Title: DAO (2-oxoglutarate-dependent dioxygenase DAO) in Oryza sativa

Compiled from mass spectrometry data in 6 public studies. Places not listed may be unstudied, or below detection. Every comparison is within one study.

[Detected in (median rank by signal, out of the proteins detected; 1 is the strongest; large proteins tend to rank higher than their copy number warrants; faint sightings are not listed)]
cultured cells | rank 390 of 1900 (1 study)
anther | rank 380 of 1700 (1 study)
seed | rank 2600 of 6000 (1 study)
leaf | rank 2900 of 7500 (3 studies, 2100 to 3400)
seedling | rank 2300 of 4200 (1 study)